Title: Homo sapiens NRXN2, Neurexin-2

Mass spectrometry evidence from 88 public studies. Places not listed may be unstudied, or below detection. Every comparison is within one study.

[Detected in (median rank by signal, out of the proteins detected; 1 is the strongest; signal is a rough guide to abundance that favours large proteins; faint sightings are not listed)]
  iPSC-derived cortical neurons | #310 of 4600 (1 study)
  cerebrospinal fluid | #190 of 760 (28 studies, middle half 170 to 270)
  aqueous humor | #400 of 1100 (3 studies, 370 to 470)
  induced neurons | #1300 of 7600 (3 studies, 860 to 2900)
  hippocampal graft (Homo sapiens with Mus musculus) | #1400 of 7600 (1 study)
  prefrontal cortex | #1800 of 8500 (1 study)
  cerebellum | #1400 of 3700 (5 studies, 1100 to 1900)
  medulla oblongata | #1300 of 2900 (1 study)
  perirhinal cortex | #1800 of 4900 (1 study)
  white matter | #2100 of 6900 (1 study)
  cortical organoids | #2000 of 5500 (2 studies, 1800 to 2300)
  testis | #1400 of 2000 (1 study)
  iPSC-derived neurons | #2500 of 6800 (4 studies, 1400 to 3400)
  iPSC-derived dopaminergic neurons | #2900 of 8800 (1 study)
  temporal cortex | #2200 of 4800 (2 studies, 1800 to 2600)
  premotor cortex | #2000 of 3700 (1 study)
  iPSC-derived neural cells | #3000 of 8300 (1 study)
  cerebral cortex | #2700 of 5500 (4 studies, 1900 to 3100)
  CA1 region of hippocampus | #2600 of 5300 (1 study)
  entorhinal cortex | #2500 of 4800 (1 study)
  brain | #2700 of 5700 (2 studies, 2300 to 3200)
  parietal cortex | #2400 of 3700 (1 study)
  cerebral organoids | #3500 of 7500 (3 studies, 2300 to 5100)
  hippocampus | #2700 of 4700 (2 studies, 2700 to 2800)
  substantia nigra | #3000 of 5000 (2 studies, 2700 to 3200)
  occipital cortex | #2600 of 3800 (1 study)
  frontal cortex | #3400 of 5500 (2 studies, 2900 to 3900)
  midbrain organoids | #3700 of 6300 (1 study)
  dentate gyrus | #3300 of 4900 (1 study)
  Merkel cell carcinoma xenograft tumor (Homo sapiens with Mus musculus) | #5400 of 11000 (1 study)
  iPSC-derived neuronal cells | #5000 of 7600 (1 study)

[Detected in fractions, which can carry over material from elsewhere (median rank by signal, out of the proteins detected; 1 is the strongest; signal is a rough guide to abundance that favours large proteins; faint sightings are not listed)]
  cerebrospinal fluid, extracellular vesicles | #110 of 1300 (1 study)
  cerebral organoids, extracellular vesicles | #140 of 1300 (1 study)
  cerebrospinal fluid, depleted of abundant proteins | #120 of 750 (3 studies, 120 to 220)
  cerebrospinal fluid, bead-enriched fraction | #180 of 880 (1 study)
  REH cells, cell surface | #370 of 2300 (1 study)

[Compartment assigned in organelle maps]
  plasma membrane | iNeurons

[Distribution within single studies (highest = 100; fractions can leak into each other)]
  REH cells cell surface 100, TOM-1 cells cell surface 10, RS4;11 cells cell surface 2

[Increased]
  development group (neonates and infants) vs children and adults [brain microvessels isolated from post-mortem human cortex]: 5.2× (n=10)
  day 43 vs day 0 of differentiation [human cerebral organoids derived from stem cells]: 1.6× (n=4)
  day 70 vs day 0 of differentiation [human cerebral organoids derived from stem cells]: 2.5× (n=4)
  day 120 vs day 0 of differentiation [human cerebral organoids derived from stem cells]: 2.6× (n=4)
  cortical organoids (IDMA medium) vs undifferentiated iPSCs [10-week cortical organoids differentiated from human induced pluripotent stem cells vs human induced pluripotent stem cells (UCLiOO017-A-1 line)]: quantified only in IDMA organoid (n=3)
  cortical organoids (BrainPhys medium) vs undifferentiated iPSCs [10-week cortical organoids differentiated from human induced pluripotent stem cells vs human induced pluripotent stem cells (UCLiOO017-A-1 line)]: quantified only in BrainPhys organoid (n=3)
  14 days of differentiation (PBS) vs undifferentiated [human neural stem cells differentiated in culture for 14 days vs human neural stem cells in culture]: quantified only in PBS (n=3)
  day 1 vs day 0 of neuronal differentiation [H9 human embryonic stem cells differentiating into induced neurons by NGN2 induction]: 2.1× (n=2)
  day 2 vs day 0 of neuronal differentiation [H9 human embryonic stem cells differentiating into induced neurons by NGN2 induction]: 4.2× (n=2)
  day 4 vs day 0 of neuronal differentiation [H9 human embryonic stem cells differentiating into induced neurons by NGN2 induction]: 2.1× (n=2)
  day 6 vs day 0 of neuronal differentiation [H9 human embryonic stem cells differentiating into induced neurons by NGN2 induction]: 3× (n=2); this study has 3 more such comparisons
  9 days of differentiation vs undifferentiated iPSCs [human iPSC-derived NGN2-induced glial-free excitatory neurons (igNeurons) differentiated from iPSCs]: quantified only in Day 9 (n=3)
  day 15 vs day 9 of differentiation [human iPSC-derived NGN2-induced glial-free excitatory neurons (igNeurons) differentiated from iPSCs]: 2× (n=3)
  day 21 vs day 15 of differentiation [human iPSC-derived NGN2-induced glial-free excitatory neurons (igNeurons) differentiated from iPSCs]: 1.6× (n=3)
  day 40 neurons vs undifferentiated iPSCs [human iPSC-derived NGN2-induced glial-free excitatory neurons (igNeurons) differentiated from iPSCs]: quantified only in Day 40 (n=3)
  day 7 of neuronal induction vs undifferentiated iPSCs [human iPSC-derived cells carrying doxycycline-inducible NGN2, cultured feeder-free]: quantified only in Day 7 neurons (n=3)
  day 14 of neuronal induction vs undifferentiated iPSCs [human iPSC-derived cells carrying doxycycline-inducible NGN2, cultured feeder-free]: quantified only in Day 14 neurons (n=3)
  day 7 of neuronal differentiation vs undifferentiated iPSCs [human KOLF2.1J iPSCs differentiated into neurons in culture]: 21× (n=5)
  day 10 of neuronal differentiation vs undifferentiated iPSCs [human KOLF2.1J iPSCs differentiated into neurons in culture]: 25× (n=5)
  day 14 of neuronal differentiation vs undifferentiated iPSCs [human KOLF2.1J iPSCs differentiated into neurons in culture]: 40× (n=5)
  day 21 of neuronal differentiation vs undifferentiated iPSCs [human KOLF2.1J iPSCs differentiated into neurons in culture]: 70× (n=5)
  day 28 of neuronal differentiation vs undifferentiated iPSCs [human KOLF2.1J iPSCs differentiated into neurons in culture]: 68× (n=5)
  day 15 of differentiation vs day 0, wild type [human LUHMES cells differentiated towards neurons in culture]: quantified only in WT day 15 (n=3)

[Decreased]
  novel reassortant OROV infection vs mock [brain organoids derived from human induced pluripotent stem cells]: 2.6× (n=3)
  HSV-1 (MOI 0.1, 5 days) vs mock infection [human iPSC-derived (KOLF2.1J) neurons differentiated for 21 days]: 1.9× (n=3)
  HSV-1 (MOI 1, 5 days) vs mock infection [human iPSC-derived (KOLF2.1J) neurons differentiated for 21 days]: 2× (n=3)
  HSV-1 (MOI 5, 5 days) vs mock infection [human iPSC-derived (KOLF2.1J) neurons differentiated for 21 days]: 1.7× (n=3)
  day 120 vs day 40 in hSYN1::dTomato+ neurons [hSYN1::dTomato-positive cells FACS-sorted from telencephalic organoids grown from human H9 dual reporter stem cells]: 2× (n=3)
  fragile X syndrome vs control [neurons differentiated from human pluripotent stem cells]: 3× (n=4)

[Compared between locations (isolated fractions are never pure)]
  isolated cerebral vessels vs bulk cortical tissue [cortical brain tissue of healthy adult humans]: 2.9× lower (n=4)
  extracellular vesicles vs input CSF [Homo sapiens cerebrospinal fluid]: 2.5× higher (n=2, technical repeats)
  neurites vs somata, wild-type ZNF804A [Homo sapiens iPSC-derived cortical neurons]: 2.1× higher (n=5)